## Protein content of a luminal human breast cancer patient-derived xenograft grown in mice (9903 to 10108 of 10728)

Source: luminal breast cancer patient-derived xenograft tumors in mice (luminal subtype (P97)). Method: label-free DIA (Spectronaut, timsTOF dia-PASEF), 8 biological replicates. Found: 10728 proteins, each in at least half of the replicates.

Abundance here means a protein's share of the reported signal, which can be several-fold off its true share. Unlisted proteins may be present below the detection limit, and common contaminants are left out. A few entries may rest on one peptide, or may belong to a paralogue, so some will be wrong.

9903. BRF1 Transcription factor IIIB 90 kDa subunit [Q92994] from Homo sapiens	1.1 ppm
9904. ALPK1 Alpha-protein kinase 1 [Q96QP1] from Homo sapiens	1 ppm
9905. Sympk Symplekin [Q80X82] from Mus musculus	1 ppm
9906. LGALS12 Galectin-12 [Q96DT0] from Homo sapiens	1 ppm
9907. Arid5a AT-rich interactive domain-containing protein 5A [Q3U108] from Mus musculus	1 ppm
9908. Dido1 Death-inducer obliterator 1 [Q8C9B9] from Mus musculus	1 ppm
9909. Prkra Interferon-inducible double-stranded RNA-dependent protein kinase activator A [Q9WTX2] from Mus musculus	1 ppm
9910. Stat6 Signal transducer and transcription activator 6 [P52633] from Mus musculus	1 ppm
9911. ANGPTL4 Angiopoietin-related protein 4 [Q9BY76] from Homo sapiens	1 ppm
9912. Ndrg3 Protein NDRG3 [Q9QYF9] from Mus musculus	1 ppm
9913. Pam16 Mitochondrial import inner membrane translocase subunit TIM16 [Q9CQV1] from Mus musculus	1 ppm
9914. SYNE4 Nesprin-4 [Q8N205] from Homo sapiens	1 ppm
9915. CASTOR2 Cytosolic arginine sensor for mTORC1 subunit 2 [A6NHX0] from Homo sapiens	1 ppm
9916. AKR1B1 Aldo-keto reductase family 1 member B1 [P15121] from Homo sapiens	1 ppm
9917. Tbc1d4 TBC1 domain family member 4 [Q8BYJ6] from Mus musculus	1 ppm
9918. Saa1 Serum amyloid A-1 protein [P05366] from Mus musculus	1 ppm
9919. BTN2A1 Butyrophilin subfamily 2 member A1 [Q7KYR7] from Homo sapiens	1 ppm
9920. TRAF5 TNF receptor-associated factor 5 [O00463] from Homo sapiens	1 ppm
9921. Map3k6 Mitogen-activated protein kinase kinase kinase 6 [Q9WTR2] from Mus musculus	1 ppm
9922. Map4k5 Mitogen-activated protein kinase kinase kinase kinase 5 [Q8BPM2] from Mus musculus	1 ppm
9923. Apobec1 C->U-editing enzyme APOBEC-1 [P51908] from Mus musculus	1 ppm
9924. MAGEB1 Melanoma-associated antigen B1 [P43366] from Homo sapiens	1 ppm
9925. Usp18 Ubl carboxyl-terminal hydrolase 18 [Q9WTV6] from Mus musculus	1 ppm
9926. Myrf Myelin regulatory factor [Q3UR85] from Mus musculus	1 ppm
9927. Adar Double-stranded RNA-specific adenosine deaminase [Q99MU3] from Mus musculus	1 ppm
9928. PAGR1 PAXIP1-associated glutamate-rich protein 1 [Q9BTK6] from Homo sapiens	1 ppm
9929. Arl2bp ADP-ribosylation factor-like protein 2-binding protein [Q9D385] from Mus musculus	1 ppm
9930. Parvg Gamma-parvin [Q9ERD8] from Mus musculus	1 ppm
9931. Dock6 Dedicator of cytokinesis protein 6 [Q8VDR9] from Mus musculus	1 ppm
9932. LRWD1 Leucine-rich repeat and WD repeat-containing protein 1 [Q8BUI3] from Mus musculus	1 ppm
9933. SERGEF Secretion-regulating guanine nucleotide exchange factor [Q9UGK8] from Homo sapiens	1 ppm
9934. Zfyve21 Zinc finger FYVE domain-containing protein 21 [Q8VCM3] from Mus musculus	1 ppm
9935. Helz2 3'-5' exoribonuclease HELZ2 [E9QAM5] from Mus musculus	1 ppm
9936. Kifap3 Kinesin-associated protein 3 [P70188] from Mus musculus	1 ppm
9937. LYN Tyrosine-protein kinase Lyn [P07948] from Homo sapiens	1 ppm
9938. GUCY1A1 Guanylate cyclase soluble subunit alpha-1 [Q02108] from Homo sapiens	1 ppm
9939. SFR1 Swi5-dependent recombination DNA repair protein 1 homolog [Q86XK3] from Homo sapiens	1 ppm
9940. Pgk2 Phosphoglycerate kinase 2 [P09041] from Mus musculus	1 ppm
9941. MAP9 Microtubule-associated protein 9 [Q49MG5] from Homo sapiens	1 ppm
9942. CLDN12 Claudin-12 [P56749] from Homo sapiens	1 ppm
9943. Psmd10 26S proteasome non-ATPase regulatory subunit 10 [Q9Z2X2] from Mus musculus	0.99 ppm
9944. RAB19 Ras-related protein Rab-19 [A4D1S5] from Homo sapiens	0.99 ppm
9945. Aida Axin interactor, dorsalization-associated protein [Q8C4Q6] from Mus musculus	0.99 ppm
9946. Ablim1 Actin-binding LIM protein 1 [Q8K4G5] from Mus musculus	0.99 ppm
9947. REEP1 Receptor expression-enhancing protein 1 [Q9H902] from Homo sapiens	0.99 ppm
9948. Abhd5 1-acylglycerol-3-phosphate O-acyltransferase ABHD5 [Q9DBL9] from Mus musculus	0.99 ppm
9949. PEG10 Retrotransposon-derived protein PEG10 [Q86TG7] from Homo sapiens	0.99 ppm
9950. Ptpn18 Tyrosine-protein phosphatase non-receptor type 18 [Q61152] from Mus musculus	0.99 ppm
9951. ZNF691 Zinc finger protein 691 [Q5VV52] from Homo sapiens	0.99 ppm
9952. Nptn Neuroplastin [P97300] from Mus musculus	0.99 ppm
9953. POMT1 Protein O-mannosyl-transferase 1 [Q9Y6A1] from Homo sapiens	0.99 ppm
9954. Nr3c1 Glucocorticoid receptor [P06537] from Mus musculus	0.99 ppm
9955. DCP2 m7GpppN-mRNA hydrolase [Q8IU60] from Homo sapiens	0.99 ppm
9956. Sephs2 Selenide, water dikinase 2 [P97364] from Mus musculus	0.98 ppm
9957. C19orf53 Leydig cell tumor 10 kDa protein homolog [Q9UNZ5] from Homo sapiens	0.98 ppm
9958. Cetn2 Centrin-2 [Q9R1K9] from Mus musculus	0.98 ppm
9959. Gtf2e2 General transcription factor IIE subunit 2 [Q9D902] from Mus musculus	0.98 ppm
9960. Irf2bpl Probable E3 ubiquitin-protein ligase IRF2BPL [Q8K3X4] from Mus musculus	0.97 ppm
9961. CENPH Centromere protein H [Q9H3R5] from Homo sapiens	0.97 ppm
9962. Tdp1 Tyrosyl-DNA phosphodiesterase 1 [Q8BJ37] from Mus musculus	0.97 ppm
9963. CDC7 Cell division cycle 7-related protein kinase [O00311] from Homo sapiens	0.97 ppm
9964. FAAH2 Fatty-acid amide hydrolase 2 [Q6GMR7] from Homo sapiens	0.97 ppm
9965. DNAH12 Dynein axonemal heavy chain 12 [Q6ZR08] from Homo sapiens	0.97 ppm
9966. CYP4Z1/CYP4Z2P Cytochrome P450 4Z1 [Q86W10] from Homo sapiens	0.96 ppm
9967. Mpp7 MAGUK p55 subfamily member 7 [Q8BVD5] from Mus musculus	0.96 ppm
9968. Pi4k2b Phosphatidylinositol 4-kinase type 2-beta [Q8CBQ5] from Mus musculus	0.96 ppm
9969. KIAA0513 Uncharacterized protein KIAA0513 [O60268] from Homo sapiens	0.96 ppm
9970. ARHGEF17 Rho guanine nucleotide exchange factor 17 [Q96PE2] from Homo sapiens	0.96 ppm
9971. Sptlc1 Serine palmitoyltransferase 1 [O35704] from Mus musculus	0.96 ppm
9972. RILP Rab-interacting lysosomal protein [Q96NA2] from Homo sapiens	0.95 ppm
9973. GLMP Glycosylated lysosomal membrane protein [Q8WWB7] from Homo sapiens	0.95 ppm
9974. RIPK4 Receptor-interacting serine/threonine-protein kinase 4 [P57078] from Homo sapiens	0.95 ppm
9975. Zzef1 Zinc finger ZZ-type and EF-hand domain-containing protein 1 [Q5SSH7] from Mus musculus	0.95 ppm
9976. Hmgn3 High mobility group nucleosome-binding domain-containing protein 3 [Q9DCB1] from Mus musculus	0.95 ppm
9977. NUDT18 8-oxo-dGDP phosphatase NUDT18 [Q6ZVK8] from Homo sapiens	0.95 ppm
9978. Psme4 Proteasome activator complex subunit 4 [Q5SSW2] from Mus musculus	0.94 ppm
9979. Tp53bp1 TP53-binding protein 1 [P70399] from Mus musculus	0.94 ppm
9980. Rab34 Ras-related protein Rab-34 [Q64008] from Mus musculus	0.94 ppm
9981. Zmynd11 Zinc finger MYND domain-containing protein 11 [Q8R5C8] from Mus musculus	0.93 ppm
9982. EEIG2 EEIG family member 2 [Q5T8I3] from Homo sapiens	0.93 ppm
9983. ATP6V0C V-type proton ATPase 16 kDa proteolipid subunit c [P27449] from Homo sapiens	0.93 ppm
9984. Rpp38 Ribonuclease P protein subunit p38 [Q80UU2] from Mus musculus	0.93 ppm
9985. Seh1l Nucleoporin SEH1 [Q8R2U0] from Mus musculus	0.93 ppm
9986. RSPH1 Radial spoke head 1 homolog [Q8WYR4] from Homo sapiens	0.93 ppm
9987. Hpf1 Histone PARylation factor 1 [Q8CFE2] from Mus musculus	0.92 ppm
9988. RBAK RB-associated KRAB zinc finger protein [Q9NYW8] from Homo sapiens	0.92 ppm
9989. Mpc2 Mitochondrial pyruvate carrier 2 [Q9D023] from Mus musculus	0.92 ppm
9990. USP37 Ubiquitin carboxyl-terminal hydrolase 37 [Q86T82] from Homo sapiens	0.92 ppm
9991. Exosc10 Exosome complex component 10 [P56960] from Mus musculus	0.92 ppm
9992. Ccdc91 Coiled-coil domain-containing protein 91 [Q9D8L5] from Mus musculus	0.92 ppm
9993. Myo1e Unconventional myosin-Ie [E9Q634] from Mus musculus	0.92 ppm
9994. Slain2 SLAIN motif-containing protein 2 [Q8CI08] from Mus musculus	0.92 ppm
9995. SPPL2B Signal peptide peptidase-like 2B [Q8TCT7] from Homo sapiens	0.92 ppm
9996. Zc3h4 Zinc finger CCCH domain-containing protein 4 [Q6ZPZ3] from Mus musculus	0.92 ppm
9997. Wdr13 WD repeat-containing protein 13 [Q91V09] from Mus musculus	0.91 ppm
9998. Recql ATP-dependent DNA helicase Q1 [Q9Z129] from Mus musculus	0.91 ppm
9999. NUFIP1 FMR1-interacting protein NUFIP1 [Q9UHK0] from Homo sapiens	0.91 ppm
10000. Acacb Acetyl-CoA carboxylase 2 [E9Q4Z2] from Mus musculus	0.91 ppm
10001. Spg21 Maspardin [Q9CQC8] from Mus musculus	0.91 ppm
10002. CLDND1 Claudin domain-containing protein 1 [Q9NY35] from Homo sapiens	0.91 ppm
10003. Ccn1 CCN family member 1 [P18406] from Mus musculus	0.91 ppm
10004. Gphn Gephyrin [Q8BUV3] from Mus musculus	0.91 ppm
10005. Cyct Cytochrome c, testis-specific [P00015] from Mus musculus	0.9 ppm
10006. MLXIP MLX-interacting protein [Q9HAP2] from Homo sapiens	0.9 ppm
10007. Mettl1 tRNA (guanine-N(7)-)-methyltransferase [Q9Z120] from Mus musculus	0.9 ppm
10008. FAM83G Protein FAM83G [A6ND36] from Homo sapiens	0.9 ppm
10009. Atg16l1 Autophagy-related protein 16-1 [Q8C0J2] from Mus musculus	0.9 ppm
10010. Q5EBG8 Uncharacterized protein C1orf50 homolog from Mus musculus	0.89 ppm
10011. ZNF732/ZNF682/ZNF141/… Zinc finger protein 732 [B4DXR9] from Homo sapiens	0.89 ppm
10012. MIF4GD MIF4G domain-containing protein [A9UHW6] from Homo sapiens	0.89 ppm
10013. NEIL1 Endonuclease 8-like 1 [Q96FI4] from Homo sapiens	0.89 ppm
10014. Sardh Sarcosine dehydrogenase, mitochondrial [Q99LB7] from Mus musculus	0.89 ppm
10015. AGGF1 Angiogenic factor with G patch and FHA domains 1 [Q8N302] from Homo sapiens	0.89 ppm
10016. CDKN2B Cyclin-dependent kinase 4 inhibitor B [P42772] from Homo sapiens	0.89 ppm
10017. TCF12 Transcription factor 12 [Q99081] from Homo sapiens	0.89 ppm
10018. ASB3 Ankyrin repeat and SOCS box protein 3 [Q9Y575] from Homo sapiens	0.88 ppm
10019. PET117 Protein PET117 homolog, mitochondrial [Q6UWS5] from Homo sapiens	0.88 ppm
10020. PIGX GPI alpha-1,4-mannosyltransferase I, stabilizing subunit [Q8TBF5] from Homo sapiens	0.88 ppm
10021. Pold2 DNA polymerase delta subunit 2 [O35654] from Mus musculus	0.88 ppm
10022. Mcm3ap Germinal-center associated nuclear protein [Q9WUU9] from Mus musculus	0.88 ppm
10023. Nrap Nebulin-related-anchoring protein [Q80XB4] from Mus musculus	0.88 ppm
10024. DOK1 Docking protein 1 [Q99704] from Homo sapiens	0.87 ppm
10025. FUOM Fucose mutarotase [A2VDF0] from Homo sapiens	0.87 ppm
10026. ITIH1 Inter-alpha-trypsin inhibitor heavy chain H1 [P19827] from Homo sapiens	0.87 ppm
10027. ERVMER34-1 Endogenous retroviral envelope protein HEMO [Q9H9K5] from Homo sapiens	0.87 ppm
10028. PSRC1 Proline/serine-rich coiled-coil protein 1 [Q6PGN9] from Homo sapiens	0.87 ppm
10029. Psmd2 26S proteasome non-ATPase regulatory subunit 2 [Q8VDM4] from Mus musculus	0.87 ppm
10030. Ripor1 Rho family-interacting cell polarization regulator 1 [Q68FE6] from Mus musculus	0.87 ppm
10031. RBBP8 DNA endonuclease RBBP8 [Q99708] from Homo sapiens	0.86 ppm
10032. CEP135 Centrosomal protein of 135 kDa [Q66GS9] from Homo sapiens	0.86 ppm
10033. Hnrnpd Heterogeneous nuclear ribonucleoprotein D0 [Q60668] from Mus musculus	0.86 ppm
10034. Selenoi Ethanolaminephosphotransferase 1 [Q80TA1] from Mus musculus	0.86 ppm
10035. Rbp7 Retinoid-binding protein 7 [Q9EPC5] from Mus musculus	0.86 ppm
10036. Igsf8 Immunoglobulin superfamily member 8 [Q8R366] from Mus musculus	0.86 ppm
10037. TNFRSF10A Tumor necrosis factor receptor superfamily member 10A [O00220] from Homo sapiens	0.85 ppm
10038. SLFN5 Schlafen family member 5 [Q08AF3] from Homo sapiens	0.85 ppm
10039. C18orf32 UPF0729 protein C18orf32 [Q8TCD1] from Homo sapiens	0.85 ppm
10040. Mad2l1 Mitotic spindle assembly checkpoint protein MAD2A [Q9Z1B5] from Mus musculus	0.85 ppm
10041. CCDC92 Coiled-coil domain-containing protein 92 [Q53HC0] from Homo sapiens	0.85 ppm
10042. Treml1 Trem-like transcript 1 protein [Q8K558] from Mus musculus	0.85 ppm
10043. Usp15 Ubiquitin carboxyl-terminal hydrolase 15 [Q8R5H1] from Mus musculus	0.84 ppm
10044. Wdr33 pre-mRNA 3' end processing protein WDR33 [Q8K4P0] from Mus musculus	0.84 ppm
10045. JDP2 Jun dimerization protein 2 [Q8WYK2] from Homo sapiens	0.84 ppm
10046. Ltbp3 Latent-transforming growth factor beta-binding protein 3 [Q61810] from Mus musculus	0.84 ppm
10047. Pik3c2a Phosphatidylinositol 4-phosphate 3-kinase C2 domain-containing subunit alpha [Q61194] from Mus musculus	0.83 ppm
10048. Rp2 Protein XRP2 [Q9EPK2] from Mus musculus	0.83 ppm
10049. ZNF45 Zinc finger protein 45 [Q02386] from Homo sapiens	0.83 ppm
10050. PEX11G Peroxisomal membrane protein 11C [Q96HA9] from Homo sapiens	0.83 ppm
10051. Cstf3 Cleavage stimulation factor subunit 3 [Q99LI7] from Mus musculus	0.83 ppm
10052. Ankrd2 Ankyrin repeat domain-containing protein 2 [Q9WV06] from Mus musculus	0.83 ppm
10053. PIGG GPI ethanolamine phosphate transferase 2, catalytic subunit [Q5H8A4] from Homo sapiens	0.83 ppm
10054. Cers2 Ceramide synthase 2 [Q924Z4] from Mus musculus	0.83 ppm
10055. Klhl22 Kelch-like protein 22 [Q99JN2] from Mus musculus	0.83 ppm
10056. OGG1 N-glycosylase/DNA lyase [O15527] from Homo sapiens	0.83 ppm
10057. PMS2CL Protein PMS2CL [Q68D20] from Homo sapiens	0.82 ppm
10058. Cnbp CCHC-type zinc finger nucleic acid binding protein [P53996] from Mus musculus	0.82 ppm
10059. IDS Iduronate 2-sulfatase [P22304] from Homo sapiens	0.82 ppm
10060. Gbp5 Guanylate-binding protein 5 [Q8CFB4] from Mus musculus	0.82 ppm
10061. Nme7 Nucleoside diphosphate kinase homolog 7 [Q9QXL8] from Mus musculus	0.82 ppm
10062. Tbl3 Transducin beta-like protein 3 [Q8C4J7] from Mus musculus	0.82 ppm
10063. MDM4 Protein Mdm4 [O15151] from Homo sapiens	0.82 ppm
10064. ADGB Androglobin [Q8N7X0] from Homo sapiens	0.82 ppm
10065. Nr2c2ap Nuclear receptor 2C2-associated protein [Q3TV70] from Mus musculus	0.82 ppm
10066. Glipr2 Golgi-associated plant pathogenesis-related protein 1 [Q9CYL5] from Mus musculus	0.81 ppm
10067. Imp3 U3 small nucleolar ribonucleoprotein protein IMP3 [Q921Y2] from Mus musculus	0.81 ppm
10068. Fyco1 FYVE and coiled-coil domain-containing protein 1 [Q8VDC1] from Mus musculus	0.81 ppm
10069. COL9A2 Collagen alpha-2(IX) chain [Q14055] from Homo sapiens	0.81 ppm
10070. Ppp1r10 Serine/threonine-protein phosphatase 1 regulatory subunit 10 [Q80W00] from Mus musculus	0.81 ppm
10071. Tnip1 TNFAIP3-interacting protein 1 [Q9WUU8] from Mus musculus	0.81 ppm
10072. IFNGR1 Interferon gamma receptor 1 [P15260] from Homo sapiens	0.81 ppm
10073. TIPIN TIMELESS-interacting protein [Q9BVW5] from Homo sapiens	0.81 ppm
10074. Cox7a1 Cytochrome c oxidase subunit 7A1, mitochondrial [P56392] from Mus musculus	0.8 ppm
10075. Dis3l2 DIS3-like exonuclease 2 [Q8CI75] from Mus musculus	0.8 ppm
10076. Thoc7 THO complex subunit 7 homolog [Q7TMY4] from Mus musculus	0.8 ppm
10077. BUB1 Mitotic checkpoint serine/threonine-protein kinase BUB1 [O43683] from Homo sapiens	0.8 ppm
10078. CPN1 Carboxypeptidase N catalytic chain [P15169] from Homo sapiens	0.8 ppm
10079. Dhx30 ATP-dependent RNA helicase DHX30 [Q99PU8] from Mus musculus	0.79 ppm
10080. Ncln BOS complex subunit NCLN [Q8VCM8] from Mus musculus	0.79 ppm
10081. Mark3 MAP/microtubule affinity-regulating kinase 3 [Q03141] from Mus musculus	0.79 ppm
10082. Szrd1 SUZ RNA-binding domain-containing [Q6NXN1] from Mus musculus	0.79 ppm
10083. Dnajc9 DnaJ homolog subfamily C member 9 [Q91WN1] from Mus musculus	0.79 ppm
10084. Maff Transcription factor MafF [O54791] from Mus musculus	0.79 ppm
10085. DENND4A C-myc promoter-binding protein [Q7Z401] from Homo sapiens	0.78 ppm
10086. Foxk1 Forkhead box protein K1 [P42128] from Mus musculus	0.78 ppm
10087. Pola1 DNA polymerase alpha catalytic subunit [P33609] from Mus musculus	0.78 ppm
10088. Vapb Vesicle-associated membrane protein-associated protein B [Q9QY76] from Mus musculus	0.78 ppm
10089. Smc1b Structural maintenance of chromosomes protein 1B [Q920F6] from Mus musculus	0.78 ppm
10090. Srsf6 Serine/arginine-rich splicing factor 6 [Q3TWW8] from Mus musculus	0.78 ppm
10091. CYLD Ubiquitin carboxyl-terminal hydrolase CYLD [Q9NQC7] from Homo sapiens	0.78 ppm
10092. MPC1 Mitochondrial pyruvate carrier 1 [Q9Y5U8] from Homo sapiens	0.78 ppm
10093. Rpl7l1 Large ribosomal subunit protein uL30-like 1 [Q9D8M4] from Mus musculus	0.77 ppm
10094. GM2A Ganglioside GM2 activator [P17900] from Homo sapiens	0.77 ppm
10095. Chid1 Chitinase domain-containing protein 1 [Q922Q9] from Mus musculus	0.77 ppm
10096. DUSP16 Dual specificity protein phosphatase 16 [Q9BY84] from Homo sapiens	0.77 ppm
10097. H1-3 Histone H1.3 [P16402] from Homo sapiens	0.77 ppm
10098. Sphk1 Sphingosine kinase 1 [Q8CI15] from Mus musculus	0.77 ppm
10099. LACC1 Purine nucleoside phosphorylase LACC1 [Q8IV20] from Homo sapiens	0.77 ppm
10100. Bod1l Biorientation of chromosomes in cell division protein 1-like 1 [E9Q6J5] from Mus musculus	0.77 ppm
10101. Serpinb2 Plasminogen activator inhibitor 2, macrophage [P12388] from Mus musculus	0.77 ppm
10102. Afg2a ATPase family gene 2 protein homolog A [Q3UMC0] from Mus musculus	0.77 ppm
10103. ZNF189 Zinc finger protein 189 [O75820] from Homo sapiens	0.77 ppm
10104. Ugt8 2-hydroxyacylsphingosine 1-beta-galactosyltransferase [Q64676] from Mus musculus	0.77 ppm
10105. Ddx3y ATP-dependent RNA helicase DDX3Y [Q62095] from Mus musculus	0.76 ppm
10106. MAML2 Mastermind-like protein 2 [Q8IZL2] from Homo sapiens	0.76 ppm
10107. CA13 Carbonic anhydrase 13 [Q8N1Q1] from Homo sapiens	0.76 ppm
10108. PMS2P11 Putative postmeiotic segregation increased 2-like protein 11 [Q13670] from Homo sapiens	0.76 ppm